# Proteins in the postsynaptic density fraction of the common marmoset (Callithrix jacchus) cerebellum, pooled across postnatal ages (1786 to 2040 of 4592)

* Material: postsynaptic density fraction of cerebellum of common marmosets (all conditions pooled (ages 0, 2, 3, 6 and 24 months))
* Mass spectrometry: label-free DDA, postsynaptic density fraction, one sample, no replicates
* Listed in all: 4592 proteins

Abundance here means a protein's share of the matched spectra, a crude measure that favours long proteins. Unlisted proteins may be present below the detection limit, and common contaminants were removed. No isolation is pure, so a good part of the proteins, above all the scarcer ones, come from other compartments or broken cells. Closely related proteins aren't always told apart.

| rank | id | protein name | abundance (ppm) |
| --- | --- | --- | --- |
| 1786 | gi1061011802 | inaD-like protein isoform X1 | 120 |
| 1787 | gi675717412 | E3 ubiquitin-protein ligase NEDD4-like isoform X9 | 120 |
| 1788 | gi296190376 | acidic leucine-rich nuclear phosphoprotein 32 family member B isoform X1 | 120 |
| 1789 | gi296225754 | ADP-ribosylation factor-like protein 8B isoform X1 | 120 |
| 1790 | gi296205170 | MOB-like protein phocein isoform X1 | 120 |
| 1791 | gi1061014709 | arf-GAP with GTPase, ANK repeat and PH domain-containing protein 3 isoform X1 | 120 |
| 1792 | gi675644822 | casein kinase I isoform X1 | 120 |
| 1793 | gi296215967 | LOW QUALITY PROTEIN: zinc finger FYVE domain-containing protein 21 | 120 |
| 1794 | gi532513762 | tubby protein homolog isoform b | 120 |
| 1795 | gi296210532 | pleiotrophin isoform X1 | 120 |
| 1796 | gi296221714 | serine/threonine-protein phosphatase 2A 55 kDa regulatory subunit B alpha isoform isoform X1 | 120 |
| 1797 | gi532218357 | 5'-AMP-activated protein kinase catalytic subunit alpha-1 isoform 2 | 120 |
| 1798 | gi675766521 | NADH dehydrogenase [ubiquinone] 1 beta subcomplex subunit 11, mitochondrial | 120 |
| 1799 | gi675681670 | protein lin-7 homolog A | 120 |
| 1800 | gi296233621 | CAP-Gly domain-containing linker protein 3 | 120 |
| 1801 | gi1060949768 | paraneoplastic antigen Ma2 | 120 |
| 1802 | gi296213422 | sorting nexin-1 | 120 |
| 1803 | gi296224047 | serine/arginine-rich splicing factor 7 isoform X1 | 120 |
| 1804 | gi532501705 | hypoxanthine-guanine phosphoribosyltransferase | 120 |
| 1805 | gi1060999707 | RNA binding protein fox-1 homolog 3 isoform X3 | 120 |
| 1806 | gi675710921 | 39S ribosomal protein L43, mitochondrial | 120 |
| 1807 | gi675696346 | transmembrane protein 126A isoform X2 | 120 |
| 1808 | gi296194833 | activated RNA polymerase II transcriptional coactivator p15 | 120 |
| 1809 | gi675770231 | LOW QUALITY PROTEIN: collagen alpha-1(I) chain | 120 |
| 1810 | gi1060943644 | palmitoyltransferase ZDHHC5 isoform X1 | 120 |
| 1811 | gi1060971967 | MICOS complex subunit MIC13 isoform X1 | 120 |
| 1812 | gi532329543 | serine/threonine-protein phosphatase 2A 56 kDa regulatory subunit gamma isoform isoform f | 120 |
| 1813 | gi1060964806 | EGF-like repeat and discoidin I-like domain-containing protein 3 | 120 |
| 1814 | gi1061012437 | formin-binding protein 1-like isoform X3 | 120 |
| 1815 | gi1060989103 | required for meiotic nuclear division protein 1 homolog isoform X1 | 120 |
| 1816 | gi675757339 | 40S ribosomal protein S28 | 120 |
| 1817 | gi296236284 | NADH dehydrogenase [ubiquinone] 1 alpha subcomplex subunit 1 | 120 |
| 1818 | gi1060954883 | contactin-6 | 120 |
| 1819 | gi296204130 | 39S ribosomal protein L46, mitochondrial | 120 |
| 1820 | gi296213521 | dual specificity mitogen-activated protein kinase kinase 1 isoform X1 | 120 |
| 1821 | gi675727385 | NCK-interacting protein with SH3 domain isoform X1 | 120 |
| 1822 | gi532276140 | brefeldin A-inhibited guanine nucleotide-exchange protein 3 | 120 |
| 1823 | gi296206448 | cyclin-Y isoform X1 | 120 |
| 1824 | gi532213351 | coatomer subunit beta | 120 |
| 1825 | gi296229968 | parafibromin | 120 |
| 1826 | gi301170770 | cytochrome c oxidase subunit I (mitochondrion) | 120 |
| 1827 | gi675770297 | HIV Tat-specific factor 1 | 120 |
| 1828 | gi675748623 | protein phosphatase 1 regulatory subunit 12B isoform X3 | 120 |
| 1829 | gi1061009980 | calsyntenin-1 | 120 |
| 1830 | gi532517050 | glutamate | 120 |
| 1831 | gi390479813 | melanoma-associated antigen D2 | 120 |
| 1832 | gi296207396 | adenylate kinase 2, mitochondrial isoform X1 | 120 |
| 1833 | gi1060932648 | 40S ribosomal protein S27-like | 120 |
| 1834 | gi675691489 | methylmalonate-semialdehyde dehydrogenase [acylating], mitochondrial | 120 |
| 1835 | gi1060999116 | NADPH:adrenodoxin oxidoreductase, mitochondrial | 120 |
| 1836 | gi1060941217 | guanylate cyclase soluble subunit alpha-2 | 120 |
| 1837 | gi1061014603 | dnaJ homolog subfamily B member 6 isoform X1 | 120 |
| 1838 | gi1060947019 | nucleolar RNA helicase 2 | 120 |
| 1839 | gi390473109 | nucleolar and coiled-body phosphoprotein 1 isoform X2 | 120 |
| 1840 | gi532285392 | voltage-dependent T-type calcium channel subunit alpha-1G isoform 1 | 120 |
| 1841 | gi532511346 | protein Hook homolog 3 | 120 |
| 1842 | gi296211668 | LETM1 domain-containing protein 1 isoform X1 | 120 |
| 1843 | gi675656277 | destrin isoform X1 | 120 |
| 1844 | gi532518800 | coatomer subunit delta isoform 1 | 120 |
| 1845 | gi532280638 | tudor domain-containing protein 3 isoform 1 | 120 |
| 1846 | gi296226481 | 39S ribosomal protein L15, mitochondrial | 120 |
| 1847 | gi296190175 | dynactin subunit 3 isoform X1 | 120 |
| 1848 | gi296194630 | protein pelota homolog | 120 |
| 1849 | gi390465661 | histone-binding protein RBBP4 isoform X1 | 120 |
| 1850 | gi675655651 | LOW QUALITY PROTEIN: XK-related protein 7 | 120 |
| 1851 | gi1060993864 | protein LSM14 homolog B isoform X1 | 120 |
| 1852 | gi1060983379 | C-terminal-binding protein 1 isoform X1 | 120 |
| 1853 | gi1060956168 | syntenin-1 isoform X1 | 120 |
| 1854 | gi675666228 | 26S proteasome non-ATPase regulatory subunit 1 isoform X1 | 120 |
| 1855 | gi1061012765 | monocarboxylate transporter 1 | 120 |
| 1856 | gi296190552 | thioredoxin | 120 |
| 1857 | gi1060981743 | uncharacterized protein KIAA1211 homolog isoform X1 | 120 |
| 1858 | gi1060968984 | trafficking protein particle complex subunit 10 isoform X1 | 120 |
| 1859 | gi532452383 | U1 small nuclear ribonucleoprotein 70 kDa | 120 |
| 1860 | gi1061003411 | actin-3-like | 120 |
| 1861 | gi296188827 | glypican-6 isoform X1 | 120 |
| 1862 | gi532522328 | protein LAP2 isoform 8 | 120 |
| 1863 | gi675639349 | 60S ribosomal protein L35 isoform X1 | 120 |
| 1864 | gi296195333 | guanylate cyclase soluble subunit beta-1 isoform X1 | 120 |
| 1865 | gi296198518 | adhesion G protein-coupled receptor B3 isoform X1 | 120 |
| 1866 | gi296196852 | ADP-ribosyl cyclase/cyclic ADP-ribose hydrolase 1 | 120 |
| 1867 | gi296208728 | serine--tRNA ligase, cytoplasmic isoform X1 | 120 |
| 1868 | gi390463305 | 26S proteasome non-ATPase regulatory subunit 11 isoform X1 | 120 |
| 1869 | gi675644673 | kinesin-like protein KIF3A isoform X1 | 110 |
| 1870 | gi1061020300 | synaptophysin | 110 |
| 1871 | gi532206679 | ADP-ribosylation factor GTPase-activating protein 2 isoform 1 | 110 |
| 1872 | gi296197592 | guanine nucleotide-binding protein-like 1 isoform X1 | 110 |
| 1873 | gi532514784 | alpha-aminoadipic semialdehyde dehydrogenase isoform 1 precursor | 110 |
| 1874 | gi675688767 | proteasome subunit beta type-5 | 110 |
| 1875 | gi296224007 | cytochrome c oxidase subunit 7A-related protein, mitochondrial isoform X1 | 110 |
| 1876 | gi1060948132 | G protein-coupled receptor kinase 5 | 110 |
| 1877 | gi675759154 | ubiquitin-60S ribosomal protein L40 isoform X1 | 110 |
| 1878 | gi296231113 | cleavage and polyadenylation specificity factor subunit 5 isoform X2 | 110 |
| 1879 | gi675684963 | SAFB-like transcription modulator isoform X3 | 110 |
| 1880 | gi675720948 | zinc finger protein 638 | 110 |
| 1881 | gi1060937376 | SUN domain-containing protein 2 | 110 |
| 1882 | gi675708935 | testican-2 | 110 |
| 1883 | gi296234806 | charged multivesicular body protein 2a isoform X2 | 110 |
| 1884 | gi675657265 | ras-related protein Rab-22A | 110 |
| 1885 | gi675673921 | calcium-independent phospholipase A2-gamma isoform X1 | 110 |
| 1886 | gi1060939669 | guanine nucleotide-binding protein G(I)/G(S)/G(O) subunit gamma-2 | 110 |
| 1887 | gi296211116 | protein arginine N-methyltransferase 8 isoform X1 | 110 |
| 1888 | gi296218066 | phosphatidylglycerophosphatase and protein-tyrosine phosphatase 1 | 110 |
| 1889 | gi675756581 | nicalin isoform X1 | 110 |
| 1890 | gi1060959022 | LOW QUALITY PROTEIN: voltage-dependent R-type calcium channel subunit alpha-1E | 110 |
| 1891 | gi1060974585 | nuclear factor 1 X-type | 110 |
| 1892 | gi532522546 | glycosyltransferase-like domain-containing protein 2 precursor | 110 |
| 1893 | gi675765307 | cytochrome c-type heme lyase | 110 |
| 1894 | gi675724795 | kinase D-interacting substrate of 220 kDa isoform X1 | 110 |
| 1895 | gi532518802 | metabotropic glutamate receptor 3 precursor | 110 |
| 1896 | gi1061007252 | PERQ amino acid-rich with GYF domain-containing protein 2 isoform X1 | 110 |
| 1897 | gi1060985691 | MAM domain-containing glycosylphosphatidylinositol anchor protein 1 | 110 |
| 1898 | gi532515002 | protein FAM171A2 precursor | 110 |
| 1899 | gi296225560 | calcium-dependent secretion activator 1 isoform X15 | 110 |
| 1900 | gi1061007545 | serine/threonine-protein kinase 25 | 110 |
| 1901 | gi296208841 | potassium voltage-gated channel subfamily D member 3 isoform X1 | 110 |
| 1902 | gi296195660 | annexin A5 | 110 |
| 1903 | gi675710369 | delta-1-pyrroline-5-carboxylate synthase isoform X1 | 110 |
| 1904 | gi675649612 | NF-X1-type zinc finger protein NFXL1 isoform X1 | 110 |
| 1905 | gi296218993 | DNA-binding protein SMUBP-2 | 110 |
| 1906 | gi1060962785 | ATP synthase subunit f, mitochondrial | 110 |
| 1907 | gi675729785 | neural cell adhesion molecule L1-like protein isoform X3 | 110 |
| 1908 | gi1060978662 | fibrinogen alpha chain | 110 |
| 1909 | gi675646768 | long-chain-fatty-acid--CoA ligase 1 isoform X1 | 110 |
| 1910 | gi675745084 | mitochondrial import receptor subunit TOM40B | 110 |
| 1911 | gi675636219 | gamma-tubulin complex component 3 | 110 |
| 1912 | gi532514394 | transmembrane protein 65 | 110 |
| 1913 | gi675673041 | thrombospondin type-1 domain-containing protein 7A isoform X1 | 110 |
| 1914 | gi1060963749 | SUN domain-containing protein 1 isoform X1 | 110 |
| 1915 | gi532507549 | transmembrane protein 201 isoform 1 | 110 |
| 1916 | gi296212001 | extended synaptotagmin-1 | 110 |
| 1917 | gi1060933739 | importin subunit alpha-4 | 110 |
| 1918 | gi1060936682 | crk-like protein | 110 |
| 1919 | gi390474348 | N-acetyl-D-glucosamine kinase isoform X1 | 110 |
| 1920 | gi675661942 | histone deacetylase complex subunit SAP18 | 110 |
| 1921 | gi296230872 | fumarate hydratase, mitochondrial | 110 |
| 1922 | gi390480396 | LOW QUALITY PROTEIN: V-type proton ATPase subunit S1 | 110 |
| 1923 | gi296225613 | leucine-rich repeats and immunoglobulin-like domains protein 1 | 110 |
| 1924 | gi1061017051 | SWI/SNF complex subunit SMARCC2 isoform X1 | 110 |
| 1925 | gi675639301 | spermatid perinuclear RNA-binding protein isoform X2 | 110 |
| 1926 | gi1060939791 | mitochondrial import inner membrane translocase subunit Tim9 | 110 |
| 1927 | gi1060955751 | leukocyte surface antigen CD47 isoform X1 | 110 |
| 1928 | gi1060934212 | actin-1 | 110 |
| 1929 | gi296195476 | ATP-binding cassette sub-family E member 1 | 110 |
| 1930 | gi532502538 | catalase | 110 |
| 1931 | gi532508674 | protein BRICK1 | 110 |
| 1932 | gi675641098 | phosphatidylinositol 4,5-bisphosphate 5-phosphatase A isoform X1 | 110 |
| 1933 | gi532217525 | chromatin target of PRMT1 protein isoform 2 | 110 |
| 1934 | gi675736908 | ER membrane protein complex subunit 2 isoform X1 | 110 |
| 1935 | gi1060946954 | sphingosine-1-phosphate lyase 1 isoform X1 | 110 |
| 1936 | gi1060988498 | syntaxin-7 isoform X1 | 110 |
| 1937 | gi296195294 | peptidyl-prolyl cis-trans isomerase D | 110 |
| 1938 | gi1060945469 | RNA-binding protein with serine-rich domain 1 isoform X1 | 110 |
| 1939 | gi390468181 | ubiquitin carboxyl-terminal hydrolase 30 isoform X1 | 110 |
| 1940 | gi675731345 | poly | 110 |
| 1941 | gi532517362 | E3 ubiquitin-protein ligase TRIM32 | 110 |
| 1942 | gi532515998 | PH and SEC7 domain-containing protein 1 isoform 1 | 110 |
| 1943 | gi675752684 | alanine--tRNA ligase, cytoplasmic | 110 |
| 1944 | gi296195460 | methylmalonic aciduria type A protein, mitochondrial isoform X2 | 110 |
| 1945 | gi675659062 | coiled-coil domain-containing protein 47 | 110 |
| 1946 | gi675740629 | dolichyl-diphosphooligosaccharide--protein glycosyltransferase subunit STT3B | 110 |
| 1947 | gi675666779 | CUGBP Elav-like family member 2 isoform X1 | 110 |
| 1948 | gi296195952 | eukaryotic translation initiation factor 4E | 110 |
| 1949 | gi532516244 | ubiquitin carboxyl-terminal hydrolase 46 isoform 1 | 110 |
| 1950 | gi675680339 | prostaglandin E synthase 3 isoform X3 | 110 |
| 1951 | gi296190683 | BMP/retinoic acid-inducible neural-specific protein 1 | 110 |
| 1952 | gi675672621 | secernin-1 | 110 |
| 1953 | gi675717582 | lisH domain and HEAT repeat-containing protein KIAA1468 homolog isoform X1 | 110 |
| 1954 | gi1061007352 | LOW QUALITY PROTEIN: collagen alpha-3(VI) chain | 110 |
| 1955 | gi1060945833 | nuclear distribution protein nudE homolog 1 isoform X1 | 110 |
| 1956 | gi532523620 | ragulator complex protein LAMTOR1 | 110 |
| 1957 | gi296198159 | 28S ribosomal protein S10, mitochondrial isoform X1 | 110 |
| 1958 | gi296192687 | gamma-aminobutyric acid receptor subunit gamma-2 isoform X1 | 110 |
| 1959 | gi1060965452 | LOW QUALITY PROTEIN: ras-related protein Rab-3C | 110 |
| 1960 | gi390475369 | cellular nucleic acid-binding protein isoform X2 | 110 |
| 1961 | gi675681573 | cysteine and glycine-rich protein 2 | 110 |
| 1962 | gi1060993855 | cadherin-4 | 110 |
| 1963 | gi1060947315 | E3 ubiquitin-protein ligase MARCH5 | 110 |
| 1964 | gi296191340 | 39S ribosomal protein L40, mitochondrial | 110 |
| 1965 | gi296194516 | mimitin, mitochondrial | 110 |
| 1966 | gi1060940989 | LOW QUALITY PROTEIN: protein AHNAK2 | 110 |
| 1967 | gi296222837 | cadherin-7 | 110 |
| 1968 | gi296233730 | eukaryotic translation initiation factor 3 subunit K isoform X2 | 110 |
| 1969 | gi296211473 | tyrosine--tRNA ligase, mitochondrial | 110 |
| 1970 | gi1060956419 | junctophilin-1 | 110 |
| 1971 | gi532521796 | cutaneous T-cell lymphoma-associated antigen 5 isoform 1 | 110 |
| 1972 | gi296214868 | pinin isoform X1 | 110 |
| 1973 | gi390476493 | nuclease EXOG, mitochondrial isoform X1 | 110 |
| 1974 | gi390469388 | LOW QUALITY PROTEIN: echinoderm microtubule-associated protein-like 5 | 110 |
| 1975 | gi532511206 | protocadherin-1 isoform 2 precursor | 110 |
| 1976 | gi1060957363 | LOW QUALITY PROTEIN: oxidation resistance protein 1 | 110 |
| 1977 | gi1060998562 | ras-related protein Rab-5C isoform X2 | 110 |
| 1978 | gi675759216 | mitochondrial coenzyme A transporter SLC25A42 | 110 |
| 1979 | gi675766679 | RNA-binding protein 3 isoform X2 | 110 |
| 1980 | gi390463383 | profilin-1 | 110 |
| 1981 | gi296207603 | palmitoyl-protein thioesterase 1 | 100 |
| 1982 | gi1061003489 | SEC14 domain and spectrin repeat-containing protein 1 isoform X1 | 100 |
| 1983 | gi390457855 | protein prune homolog 2 isoform X1 | 100 |
| 1984 | gi1060971473 | glycogen [starch] synthase, muscle | 100 |
| 1985 | gi296200314 | 5'-3' exoribonuclease 2 | 100 |
| 1986 | gi675768497 | armadillo repeat-containing X-linked protein 3 | 100 |
| 1987 | gi296225455 | voltage-dependent calcium channel subunit alpha-2/delta-3 isoform X1 | 100 |
| 1988 | gi532451413 | cell surface glycoprotein MUC18 precursor | 100 |
| 1989 | gi1060936071 | nuclear pore complex protein Nup214 isoform X1 | 100 |
| 1990 | gi296217954 | very-long-chain 3-oxoacyl-CoA reductase | 100 |
| 1991 | gi296222869 | mitochondrial import inner membrane translocase subunit Tim21 isoform X1 | 100 |
| 1992 | gi390475361 | 28S ribosomal protein S25, mitochondrial | 100 |
| 1993 | gi532273326 | histone H1x | 100 |
| 1994 | gi532511882 | protein LSM14 homolog A isoform b | 100 |
| 1995 | gi1060944016 | splicing factor 1 isoform X1 | 100 |
| 1996 | gi1060986185 | 39S ribosomal protein L14, mitochondrial isoform X1 | 100 |
| 1997 | gi1061001113 | von Willebrand factor A domain-containing protein 8 | 100 |
| 1998 | gi532518610 | latrophilin-1 isoform 1 precursor | 100 |
| 1999 | gi532282756 | casein kinase I isoform epsilon | 100 |
| 2000 | gi675648567 | alpha-synuclein isoform X1 | 100 |
| 2001 | gi1060976447 | LOW QUALITY PROTEIN: echinoderm microtubule-associated protein-like 2 | 100 |
| 2002 | gi1060931111 | janus kinase and microtubule-interacting protein 3 | 100 |
| 2003 | gi390467774 | ras-related protein Rab-5B | 100 |
| 2004 | gi675683318 | vacuolar protein sorting-associated protein 29 isoform X1 | 100 |
| 2005 | gi1060996536 | acetyl-CoA carboxylase 1 isoform X1 | 100 |
| 2006 | gi296213478 | ATP-dependent Clp protease ATP-binding subunit clpX-like, mitochondrial isoform X1 | 100 |
| 2007 | gi1061016014 | ninjurin-2 isoform X1 | 100 |
| 2008 | gi390476648 | 28S ribosomal protein S21, mitochondrial | 100 |
| 2009 | gi296211457 | ATP-binding cassette sub-family D member 2 isoform X1 | 100 |
| 2010 | gi675641889 | protein SCO2 homolog, mitochondrial isoform X1 | 100 |
| 2011 | gi296212494 | early endosome antigen 1 isoform X1 | 100 |
| 2012 | gi675657722 | replication protein A 70 kDa DNA-binding subunit isoform X4 | 100 |
| 2013 | gi532444657 | ATP-binding cassette sub-family F member 1 isoform a | 100 |
| 2014 | gi296199559 | 39S ribosomal protein L18, mitochondrial isoform X1 | 100 |
| 2015 | gi675709941 | cytoplasmic polyadenylation element-binding protein 3 isoform X1 | 100 |
| 2016 | gi1060934128 | cytochrome c oxidase subunit 7C, mitochondrial-like | 100 |
| 2017 | gi675757006 | calcium-binding mitochondrial carrier protein SCaMC-3 isoform X1 | 100 |
| 2018 | gi532215507 | ankycorbin isoform a | 100 |
| 2019 | gi296206328 | glutamate decarboxylase 2 | 100 |
| 2020 | gi675640304 | 39S ribosomal protein L41, mitochondrial | 100 |
| 2021 | gi1060948424 | dihydropyrimidinase-related protein 4 | 100 |
| 2022 | gi532518590 | ARF GTPase-activating protein GIT2 isoform 1 | 100 |
| 2023 | gi675746006 | ras GTPase-activating protein nGAP isoform X1 | 100 |
| 2024 | gi1060985495 | ankyrin repeat and SAM domain-containing protein 1A | 100 |
| 2025 | gi296200926 | tumor protein D54 isoform X1 | 100 |
| 2026 | gi296216963 | probable asparagine--tRNA ligase, mitochondrial isoform X1 | 100 |
| 2027 | gi532334195 | superoxide dismutase | 100 |
| 2028 | gi1061009517 | rho GTPase-activating protein 12 | 100 |
| 2029 | gi675638154 | WD40 repeat-containing protein SMU1 | 100 |
| 2030 | gi296197462 | LOW QUALITY PROTEIN: desmoplakin | 100 |
| 2031 | gi675641614 | zinc finger CCCH domain-containing protein 7B | 100 |
| 2032 | gi1060957136 | arf-GAP with SH3 domain, ANK repeat and PH domain-containing protein 1 isoform X1 | 100 |
| 2033 | gi296219778 | dynactin subunit 5 isoform X1 | 100 |
| 2034 | gi1060956411 | transcription elongation factor B polypeptide 1 isoform X1 | 100 |
| 2035 | gi1060929887 | septin-4-like isoform X1 | 100 |
| 2036 | gi296199313 | HBS1-like protein isoform X1 | 98 |
| 2037 | gi296208761 | glutathione S-transferase Mu 5 | 98 |
| 2038 | gi296218444 | cleavage and polyadenylation specificity factor subunit 7 isoform X1 | 98 |
| 2039 | gi675764296 | splicing factor U2AF 65 kDa subunit | 98 |
| 2040 | gi675655016 | dynein light chain Tctex-type 1 isoform X1 | 98 |